**Mus musculus Tsku, Tsukushi**

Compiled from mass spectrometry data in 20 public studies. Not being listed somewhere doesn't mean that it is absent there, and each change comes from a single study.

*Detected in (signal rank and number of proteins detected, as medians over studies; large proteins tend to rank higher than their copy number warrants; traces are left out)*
- reprogrammed hepatocytes — no. 2600 of 3800 (1 study)
- hepatocytes — no. 3800 of 7100 (2 studies, 2700 to 4900)
- glomerulus — no. 4100 of 6300 (1 study)
- peritoneal macrophages — no. 4600 of 6800 (1 study)
- C2C12 cells — no. 4800 of 7200 (1 study)
- liver — no. 4800 of 7200 (5 studies, 3600 to 5500)

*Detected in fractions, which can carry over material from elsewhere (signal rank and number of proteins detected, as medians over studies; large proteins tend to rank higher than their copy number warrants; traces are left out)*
- reprogrammed hepatocytes, culture medium — no. 410 of 1700 (1 study)
- brain endothelial cells, extracellular vesicles — no. 1100 of 4900 (1 study)

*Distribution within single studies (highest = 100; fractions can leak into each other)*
- fractions of 4T1 cells: small extracellular vesicles 100, motile vesicles 47, large extracellular vesicles 27, 2800 g pellet 23, down to blebbisomes 15

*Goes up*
- conditioned medium of lethally irradiated mouse 3T3-J2 fibroblast feeder cells; low-quality vs standard-quality feeder layer, medium at 6 h: 10-fold (n=3)
- conditioned serum-free medium of differentiated C2C12 myotubes; insulin (10 nM, 6 h) vs untreated: 2.8-fold (n=5)
- livers of adult female mice after 24 h fasting; hepatocyte Tsc1 knockout with RagA GTP vs wild type: 1.5-fold (n=4)
- liver of mice; liver-specific Lonp1 knockout vs wild type: 1.9-fold (n=3)
- cytoplasmic fraction of livers from 3-month-old C57BL/6 mice; hepatocyte-specific Atg7 knockout vs control: 7.9-fold
- cytoplasmic fraction of livers from 3-month-old C57BL/6 mice; hepatocyte Atg7 knockout with p62 S351A vs control: 6-fold
- cytoplasmic fraction of livers from 3-month-old C57BL/6 mice; hepatocyte Atg7 knockout with p62 T352A vs control: 4.4-fold
- primary hepatocytes isolated from liver of adult male C57BL/6NTac mice and 2D-cultured vs liver of adult male C57BL/6NTac mice; 24 h 2D culture of primary hepatocytes vs whole liver: quantified only in Cultured 24 h (n=8)
- 24 h urine collections from adult LRP2(fl/fl);apoE-Cre mice; proximal tubule megalin deletion vs Cre-negative control, before cardiac arrest and CPR: 16-fold (n=2)

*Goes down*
- secreted proteins in concentrated culture supernatant of mouse 9091 pancreatic cancer cells; trametinib plus nintedanib (3 days) vs untreated: quantified only in 9091 control (n=3)
- secreted proteins in concentrated culture supernatant of mouse 9091 pancreatic cancer cells; trametinib plus nintedanib (7 days) vs untreated: 15-fold (n=3)

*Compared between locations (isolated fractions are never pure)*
- extracellular vesicles from mouse 4T1 breast cancer cells; MoVes vs small EVs: 1.8-fold lower (n=3)